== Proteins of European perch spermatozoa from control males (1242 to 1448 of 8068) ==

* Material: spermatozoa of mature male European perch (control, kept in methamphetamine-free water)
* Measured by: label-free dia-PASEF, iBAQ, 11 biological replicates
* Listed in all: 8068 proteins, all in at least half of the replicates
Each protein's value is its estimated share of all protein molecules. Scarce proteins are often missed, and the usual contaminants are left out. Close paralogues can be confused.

rank	gene	accession	protein name	share (ppm)	detected in
1242	PFLUV_G00261910	A0A6A5DXE6	dual-specificity kinase	37	11/11
1243	PFLUV_G00159000	A0A6A5EU43	Cilia- and flagella-associated protein 69 ARM repeats domain-containing protein	36	11/11
1244	PFLUV_G00177790	A0A6A5EAB7	Tubulin beta chain	36	11/11
1245	PFLUV_G00110390	A0A6A5F2J6	Myeloid-derived growth factor	36	8/11
1246	PFLUV_G00112930	A0A6A5F6G6	Cyanocobalamin reductase / alkylcobalamin dealkylase	36	11/11
1247	PFLUV_G00038930	A0A6A5FBC2	DUF4550 domain-containing protein	36	11/11
1248	EPR50_G00244340	A0A484C310	Isocitrate dehydrogenase	36	11/11
1249	EPR50_G00182380	A0A484CCN2	Translin-associated factor X-interacting protein 1 N-terminal domain-containing protein	36	10/11
1250	PFLUV_G00223440	A0A6A5DRY8	Copper homeostasis protein cutC homolog	36	11/11
1251	PFLUV_G00241900	A0A6A5DPX8	Proteasome activator complex subunit 4 C-terminal domain-containing protein	36	11/11
1252	PFLUV_G00084580	A0A6A5F7E2	Thioredoxin domain-containing protein	36	11/11
1253	EPR50_G00233880	A0A484C5E3	Nucleosome assembly protein 1-like 1	36	10/11
1254	PFLUV_G00019850	A0A6A5FPD7	GP-PDE domain-containing protein	35	9/11
1255	PFLUV_G00016860	A0A6A5EW80	Flotillin	35	11/11
1256	PFLUV_G00262270	A0A6A5DMI8	Enoyl-CoA hydratase domain-containing protein 3, mitochondrial	35	11/11
1257	PFLUV_G00020830	A0A6A5FM10	E3 ubiquitin-protein ligase	35	11/11
1258	PFLUV_G00178590	A0A6A5EAK7	Globin domain-containing protein	35	7/11
1259	PFLUV_G00108800	A0A6A5E909	NADH dehydrogenase [ubiquinone] iron-sulfur protein 7, mitochondrial	35	11/11
1260	PFLUV_G00045470	A0A6A5FLG4	SMB domain-containing protein	35	11/11
1261	PFLUV_G00109930	A0A6A5F8P8	Large ribosomal subunit protein uL29m	35	10/11
1262	PFLUV_G00233080	A0A6A5EFN5	Isoamyl acetate-hydrolyzing esterase 1 homolog	35	8/11
1263	EPR50_G00080280	A0A484D945	non-specific serine/threonine protein kinase	35	9/11
1264	PFLUV_G00116790	A0A6A5EZ25	SH3 domain-binding glutamic acid-rich-like protein	35	9/11
1265	PFLUV_G00071270	A0A6A5FCC8	N-alpha-acetyltransferase 35, NatC auxiliary subunit	35	9/11
1266	PFLUV_G00158620	A0A6A5F028	Ig-like domain-containing protein	35	9/11
1267	EPR50_G00027550	A0A484DHT1	Clathrin heavy chain	35	11/11
1268	PFLUV_G00175910	A0A6A5EUW8	Aminoacyl tRNA synthase complex-interacting multifunctional protein 2	35	11/11
1269	PFLUV_G00138760	A0A6A5F091	DUF1731 domain-containing protein	35	10/11
1270	PFLUV_G00195080	A0A6A5EKJ4	14-3-3 domain-containing protein	34	11/11
1271	EPR50_G00084360	A0A484D1T1	Purine nucleoside phosphorylase	34	10/11
1272	PFLUV_G00224700	A0A6A5EPB3	Translin-associated factor X-interacting protein 1 N-terminal domain-containing protein	34	11/11
1273	PFLUV_G00271540	A0A6A5DM31	Uncharacterized protein	34	11/11
1274	EPR50_G00109560	A0A484CYS3	Uncharacterized protein	34	8/11
1275	PFLUV_G00013020	A0A6A5FSG4	Calmegin	34	11/11
1276	PFLUV_G00253640	A0A6A5DNZ6	C2 domain-containing protein	34	8/11
1277	PFLUV_G00276820	A0A6A5DX63	Pseudouridine 5-phosphatase	34	11/11
1278	PFLUV_G00174040	A0A6A5EXP8	Adenylosuccinate lyase	34	11/11
1279	PFLUV_G00060410	A0A6A5FFN1	Anaphase-promoting complex subunit 4 WD40 domain-containing protein	34	11/11
1280	PFLUV_G00194040	A0A6A5EK95	Apoptosis-inducing factor 1, mitochondrial	34	11/11
1281	PFLUV_G00253630	A0A6A5DYP4	C2 domain-containing protein	34	11/11
1282	PFLUV_G00107160	A0A6A5E8X6	Cystatin kininogen-type domain-containing protein	34	11/11
1283	PFLUV_G00181340	A0A6A5EM25	Pentraxin family member	34	11/11
1284	PFLUV_G00071900	A0A6A5F6Z1	Complement component C7	34	11/11
1285	Lyz	A0A6A5EFU1	lysozyme	34	9/11
1286	EPR50_G00088110	A0A484D2W9	Mitochondrial glutamate carrier 1	33	11/11
1287	EPR50_G00068420	A0A484D9E4	ER membrane protein complex subunit 2	33	9/11
1288	PFLUV_G00132820	A0A6A5EWN5	Coiled-coil domain-containing protein 39	33	11/11
1289	EPR50_G00049220	A0A484DB72	Uncharacterized protein	33	9/11
1290	PFLUV_G00204900	A0A6A5EHP4	COP9 signalosome complex subunit 4	33	11/11
1291	EPR50_G00044400	A0A484DGU8	Dolichyl-diphosphooligosaccharide--protein glycosyltransferase subunit 2	33	11/11
1292	EPR50_G00126050	A0A484CPW1	Adhesion G protein-coupled receptor L2-like	33	11/11
1293	PFLUV_G00195380	A0A6A5EJ00	Ig-like domain-containing protein	33	11/11
1294	EPR50_G00163240	A0A484CJK7	AP-1 complex subunit gamma	33	11/11
1295	PFLUV_G00030110	A0A6A5FLM1	Mitogen-activated protein kinase 6	33	11/11
1296	PFLUV_G00066350	A0A6A5FFW1	Serine/threonine-protein phosphatase PGAM5, mitochondrial	33	11/11
1297	EPR50_G00076100	A0A484D5L1	HAT C-terminal dimerisation domain-containing protein	33	11/11
1298	PFLUV_G00221610	A0A6A5E8U9	J domain-containing protein	33	11/11
1299	EPR50_G00190540	A0A484CFW3	Non-specific serine/threonine protein kinase	33	11/11
1300	PFLUV_G00167960	A0A6A5EQZ1	Prefoldin subunit 3	33	11/11
1301	PFLUV_G00169070	A0A6A5ER95	C2H2-type domain-containing protein	32	8/11
1302	PFLUV_G00114950	A0A6A5F3M5	Amidophosphoribosyltransferase	32	11/11
1303	PFLUV_G00156450	A0A6A5ETE2	Type-4 ice-structuring protein LS-12	32	10/11
1304	PFLUV_G00253750	A0A6A5EFY4	Serpin B6	32	11/11
1305	EPR50_G00085430	A0A484D1Y4	Coiled-coil domain-containing protein	32	7/11
1306	PFLUV_G00214720	A0A6A5ERP6	Serine/threonine protein phosphatase 2A regulatory subunit	32	11/11
1307	PFLUV_G00155300	A0A6A5ES20	S1 motif domain-containing protein	32	11/11
1308	PFLUV_G00103700	A0A6A5F9W8	Glycosyltransferase 2-like domain-containing protein	32	10/11
1309	EPR50_G00150870	A0A484CKS9	Fibrinogen C-terminal domain-containing protein	32	10/11
1310	PFLUV_G00008990	A0A6A5FRK8	Phosphoglucomutase-2	32	11/11
1311	PFLUV_G00019720	A0A6A5FR68	VWFA domain-containing protein	32	11/11
1312	PFLUV_G00244620	A0A6A5E6V3	Uncharacterized protein	31	8/11
1313	PFLUV_G00013840	A0A6A5FSP5	Phosphomannomutase	31	11/11
1314	EPR50_G00140840	A0A484CN30	Glutamate receptor	31	9/11
1315	EPR50_G00034480	A0A484DDV8	H15 domain-containing protein	31	7/11
1316	EPR50_G00188640	A0A484C9K6	formate--tetrahydrofolate ligase	31	11/11
1317	EPR50_G00231860	A0A484C078	SCA7 domain-containing protein	31	8/11
1318	PFLUV_G00063010	A0A6A5FAP0	C2H2-type domain-containing protein	31	11/11
1319	EPR50_G00147800	A0A484CJN1	HCLS1-associated protein X-1	31	11/11
1320	PFLUV_G00092000	A0A6A5FIW7	Phosphomevalonate kinase	31	7/11
1321	PFLUV_G00226170	A0A6A5EAF3	Importin N-terminal domain-containing protein	31	11/11
1322	PFLUV_G00226770	A0A6A5DS10	N-acetylneuraminic acid phosphatase	31	11/11
1323	PFLUV_G00262070	A0A6A5DMI0	Nuclear pore complex protein	31	11/11
1324	EPR50_G00148520	A0A484CKX1	2-iminobutanoate/2-iminopropanoate deaminase	31	10/11
1325	EPR50_G00218290	A0A484C342	Fatty acid synthase	31	11/11
1326	EPR50_G00125450	A0A484CTL8	Angiomotin C-terminal domain-containing protein	31	11/11
1327	PFLUV_G00202810	A0A6A5EF34	Alanine--glyoxylate aminotransferase 2, mitochondrial	31	11/11
1328	PFLUV_G00071970	A0A6A5EJ19	Zinc finger protein 131	31	8/11
1329	PFLUV_G00143140	A0A6A5F2J1	Aspartate--tRNA ligase, cytoplasmic	31	11/11
1330	PFLUV_G00032650	A0A6A5FQL2	C2H2-type domain-containing protein	31	10/11
1331	PFLUV_G00146600	A0A6A5F5B6	Protein-lysine methyltransferase METTL21C	31	7/11
1332	PFLUV_G00049130	A0A6A5FDB9	Cytochrome c domain-containing protein	31	11/11
1333	PFLUV_G00010470	A0A6A5FRR3	3-hydroxyacyl-CoA dehydrogenase	31	11/11
1334	PFLUV_G00164210	A0A6A5EXV0	Uncharacterized protein	31	7/11
1335	PFLUV_G00088480	A0A6A5FEY0	BRCT domain-containing protein	31	11/11
1336	EPR50_G00108460	A0A484CYI3	Uncharacterized protein	30	11/11
1337	PFLUV_G00005910	A0A6A5FNK3	MYCBP-associated protein	30	11/11
1338	PFLUV_G00098210	A0A6A5F518	Flavoprotein domain-containing protein	30	11/11
1339	PFLUV_G00143790	A0A6A5ETA2	Desmin	30	11/11
1340	EPR50_G00081800	A0A484D6M2	Sema domain-containing protein	30	11/11
1341	PFLUV_G00205260	A0A6A5EPG8	BRCA1-associated protein	30	11/11
1342	EPR50_G00138130	A0A484CMQ7	Glutamate receptor	30	9/11
1343	EPR50_G00009930	A0A484DKP1	Uncharacterized protein	30	10/11
1344	PFLUV_G00132950	A0A6A5E4M1	Longin domain-containing protein	30	11/11
1345	PFLUV_G00063950	A0A6A5ENR2	Tubulin alpha chain	30	11/11
1346	PFLUV_G00120220	A0A6A5E643	Tectonic domain-containing protein	30	11/11
1347	PFLUV_G00139040	A0A6A5F611	Uncharacterized protein	30	6/11
1348	PFLUV_G00000320	A0A6A5FII0	NACHT LRR and PYD domain-containing protein	30	11/11
1349	APOA1BP	A0A6A5F3J6	NAD(P)H-hydrate epimerase	30	9/11
1350	EPR50_G00076310	A0A484D7E3	Homeobox domain-containing protein	30	10/11
1351	PFLUV_G00270240	A0A6A5DM01	ADP-ribosylation factor-like protein 13B	30	11/11
1352	PFLUV_G00215230	A0A6A5ELC5	protein-tyrosine-phosphatase	30	11/11
1353	PFLUV_G00181770	A0A6A5EBF1	Large ribosomal subunit protein mL64	30	10/11
1354	EPR50_G00007840	A0A484DRK6	Oxidoreductase HTATIP2	29	11/11
1355	EPR50_G00156350	A0A484CGW2	LUC7-like 3 pre-mRNA splicing factor	29	11/11
1356	PFLUV_G00212120	A0A6A5ECC0	Phosphoacetylglucosamine mutase	29	11/11
1357	EPR50_G00095430	A0A484D0B5	Lamin B2	29	11/11
1358	PFLUV_G00033140	A0A6A5FF68	Dysbindin domain-containing protein 1	29	9/11
1359	PFLUV_G00227510	A0A6A5DSC8	Cytosolic purine 5-nucleotidase	29	11/11
1360	EPR50_G00194080	A0A484CBM2	FH2 domain-containing protein	29	11/11
1361	PFLUV_G00240650	A0A6A5DWB3	LIM and SH3 domain protein 1	29	11/11
1362	PFLUV_G00137860	A0A6A5EPH7	MHD domain-containing protein	29	11/11
1363	PFLUV_G00168280	A0A6A5EP53	PH domain-containing protein	29	9/11
1364	EPR50_G00207930	A0A484CDT2	Galectin	29	9/11
1365	PFLUV_G00107200	A0A6A5F526	MYND-type domain-containing protein	29	11/11
1366	PFLUV_G00013140	A0A6A5FSD7	Mitochondrial import inner membrane translocase subunit	29	7/11
1367	PFLUV_G00212790	A0A6A5EKX4	Uncharacterized protein	29	10/11
1368	EPR50_G00044990	A0A484DGF5	IMD domain-containing protein	29	9/11
1369	EPR50_G00012790	A0A484DJQ7	Fringe-like glycosyltransferase domain-containing protein	29	11/11
1370	PFLUV_G00199590	A0A6A5DTI4	Band 7 domain-containing protein	28	11/11
1371	PFLUV_G00223900	A0A6A5E010	Adenosine kinase	28	11/11
1372	EPR50_G00207710	A0A484C5I0	protein-tyrosine-phosphatase	28	6/11
1373	EPR50_G00218870	A0A484C9T4	Ion transport domain-containing protein	28	8/11
1374	PFLUV_G00176110	A0A6A5ETT1	Small ribosomal subunit protein uS5	28	10/11
1375	PFLUV_G00263970	A0A6A5E8U3	Staphylococcal nuclease domain-containing protein	28	11/11
1376	PFLUV_G00027410	A0A6A5FL88	Phosphorylase b kinase regulatory subunit	28	10/11
1377	PFLUV_G00037880	A0A6A5FR10	Uncharacterized protein	28	11/11
1378	EPR50_G00103880	A0A484D109	C2H2-type domain-containing protein	28	8/11
1379	PFLUV_G00220290	A0A6A5EAY5	Endoplasmic reticulum junction formation protein lunapark	28	11/11
1380	PFLUV_G00123680	A0A6A5E6Z0	Cardiotrophin-like cytokine factor 1	28	10/11
1381	EPR50_G00088050	A0A484D2Y7	Ferritin	28	11/11
1382	EPR50_G00146130	A0A484CJ84	NudC domain-containing protein 1	28	11/11
1383	PFLUV_G00122440	A0A6A5F759	Solute carrier family 25 member 51b	28	11/11
1384	EPR50_G00015980	A0A484DNR8	Heme oxygenase	28	10/11
1385	PFLUV_G00255420	A0A6A5EA50	NADP-retinol dehydrogenase	28	10/11
1386	PFLUV_G00181600	A0A6A5ENK6	CWF21 domain-containing protein	28	10/11
1387	EPR50_G00211140	A0A484C2A7	Charged multivesicular body protein 2a	28	11/11
1388	EPR50_G00072400	A0A484D4M9	cAMP-dependent protein kinase inhibitor gamma	28	6/11
1389	PFLUV_G00190270	A0A6A5DVF7	Prenylcysteine lyase domain-containing protein	28	11/11
1390	PFLUV_G00066600	A0A6A5EHM0	BHLH domain-containing protein	28	10/11
1391	PFLUV_G00000140	A0A6A5FPD6	Tubulin-specific chaperone E	27	11/11
1392	EPR50_G00132670	A0A484CUK9	Uncharacterized protein	27	8/11
1393	EPR50_G00209000	A0A484C5J0	Histone-lysine N-methyltransferase	27	11/11
1394	PFLUV_G00210730	A0A6A5EQM9	Neurexin-3b	27	11/11
1395	PFLUV_G00062740	A0A6A5FIC5	Dolichol-phosphate mannosyltransferase subunit 1	27	11/11
1396	PFLUV_G00226750	A0A6A5EAK4	Regulator of microtubule dynamics protein 2	27	11/11
1397	PFLUV_G00205170	A0A6A5EPT3	Translation initiation factor eIF2B subunit alpha	27	11/11
1398	PFLUV_G00267670	A0A6A5E0Z5	Uncharacterized protein	27	10/11
1399	EPR50_G00097190	A0A484CZH5	Peptidase S1 domain-containing protein	27	8/11
1400	PFLUV_G00146440	A0A6A5EK91	Ddb1 and cul4 associated factor 6	27	10/11
1401	PFLUV_G00258980	A0A6A5E2L1	Translation elongation factor IF5A C-terminal domain-containing protein	27	7/11
1402	EPR50_G00056810	A0A484DD36	Dual specificity protein phosphatase	27	9/11
1403	EPR50_G00101530	A0A484D1T3	Receptor tyrosine kinase-like orphan receptor 1	27	10/11
1404	PFLUV_G00043590	A0A6A5EQR1	Uncharacterized protein	27	8/11
1405	EPR50_G00220890	A0A484C0U9	Coiled-coil-helix-coiled-coil-helix domain-containing protein 7	27	8/11
1406	PFLUV_G00087950	A0A6A5FI56	Organic solute carrier partner 1	26	11/11
1407	PFLUV_G00019960	A0A6A5FPE1	Galactosylgalactosylxylosylprotein 3-beta-glucuronosyltransferase	26	10/11
1408	PFLUV_G00206270	A0A6A5EG16	Serine/threonine-protein phosphatase	26	11/11
1409	EPR50_G00140250	A0A484CNY4	Fatty acid hydroxylase domain-containing protein	26	10/11
1410	PFLUV_G00226860	A0A6A5EAL3	Cadherin-1	26	8/11
1411	EPR50_G00105680	A0A484CWR9	Ras-related protein Rab-28	26	11/11
1412	PFLUV_G00205450	A0A6A5EAR7	Interleukin-1 beta	26	9/11
1413	PFLUV_G00135430	A0A6A5F0A7	RRM domain-containing protein	26	9/11
1414	PFLUV_G00257460	A0A6A5EAX6	Retinoic acid receptor responder protein 2	26	6/11
1415	PFLUV_G00061600	A0A6A5FAE7	Msx2-interacting protein	26	11/11
1416	PFLUV_G00111870	A0A6A5F9J7	peptidylprolyl isomerase	26	11/11
1417	PFLUV_G00226060	A0A6A5EJ23	Transmembrane 9 superfamily member	26	11/11
1418	PFLUV_G00043260	A0A6A5FFK7	BZIP domain-containing protein	26	6/11
1419	PFLUV_G00031460	A0A6A5FLT8	Dihydroorotate dehydrogenase (quinone), mitochondrial	26	11/11
1420	PFLUV_G00129420	A0A6A5EVK7	WD repeat-containing protein 37	26	11/11
1421	PFLUV_G00221110	A0A6A5E8Q3	polyribonucleotide nucleotidyltransferase	26	10/11
1422	PFLUV_G00150230	A0A6A5EV01	NACHT-associated domain-containing protein	26	11/11
1423	PFLUV_G00137820	A0A6A5F891	EF-hand domain-containing protein	26	11/11
1424	EPR50_G00095930	A0A484D074	AAA+ ATPase domain-containing protein	26	9/11
1425	EPR50_G00140670	A0A484CMK1	SLP adapter and CSK-interacting membrane protein	26	8/11
1426	PFLUV_G00128260	A0A6A5EY21	Chromo domain-containing protein	26	10/11
1427	EPR50_G00191450	A0A484CFG8	AN1-type domain-containing protein	26	9/11
1428	PFLUV_G00192310	A0A6A5EI75	CXXC-type zinc finger protein 5	25	11/11
1429	PFLUV_G00204800	A0A6A5EAM1	Mitotic-spindle organizing protein 2-like	25	7/11
1430	PFLUV_G00135990	A0A6A5EZL3	Glutamine synthetase	25	11/11
1431	EPR50_G00089510	A0A484D518	Lipase maturation factor	25	11/11
1432	PFLUV_G00169930	A0A6A5EZ86	Uncharacterized protein	25	9/11
1433	PFLUV_G00040850	A0A6A5FJ86	Interferon-induced GTP-binding protein Mx	25	10/11
1434	PFLUV_G00224770	A0A6A5EBZ6	Prosaposin	25	11/11
1435	EPR50_G00083780	A0A484D1S2	Peptidase metallopeptidase domain-containing protein	25	10/11
1436	PFLUV_G00100990	A0A6A5F994	Dihydrolipoamide acetyltransferase component of pyruvate dehydrogenase complex	25	11/11
1437	PFLUV_G00054490	A0A6A5FCG0	Sushi domain-containing protein	25	8/11
1438	PFLUV_G00153180	A0A6A5ERI1	UBC core domain-containing protein	25	9/11
1439	PFLUV_G00003140	A0A6A5EXM2	Ig-like domain-containing protein	25	11/11
1440	EPR50_G00227190	A0A484C6E4	Uncharacterized protein	25	8/11
1441	EPR50_G00142470	A0A484CNA5	G-protein coupled receptors family 1 profile domain-containing protein	25	7/11
1442	PFLUV_G00129450	A0A6A5E3Z9	HTH La-type RNA-binding domain-containing protein	25	11/11
1443	PFLUV_G00256620	A0A6A5DPB7	Procollagen C-endopeptidase enhancer 2b	25	11/11
1444	PFLUV_G00271030	A0A6A5DTL7	Uncharacterized protein	25	10/11
1445	EPR50_G00013230	A0A484DKT3	Guanine nucleotide-binding protein subunit alpha-12	25	9/11
1446	PFLUV_G00094370	A0A6A5FAP9	G-protein coupled receptors family 1 profile domain-containing protein	25	10/11
1447	EPR50_G00106070	A0A484CXE4	NF-kappa-B-activating protein C-terminal domain-containing protein	25	8/11
1448	PFLUV_G00223780	A0A6A5E9S2	L-fucose mutarotase	25	7/11